Title: MYO5A (Myosin VA) in Chlorocebus sabaeus

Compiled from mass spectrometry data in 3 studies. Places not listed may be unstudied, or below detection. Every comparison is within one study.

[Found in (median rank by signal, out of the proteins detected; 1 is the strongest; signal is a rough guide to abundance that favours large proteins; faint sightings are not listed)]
  Vero E6 cells  rank 2000 of 5100 (2 studies, 1600 to 2400)
  Vero E6 cells (Chlorocebus sabaeus with Severe acute respiratory syndrome coronavirus 2)  rank 2200 of 5200 (2 studies)
  COS-7 cells  rank 3400 of 7900 (1 study)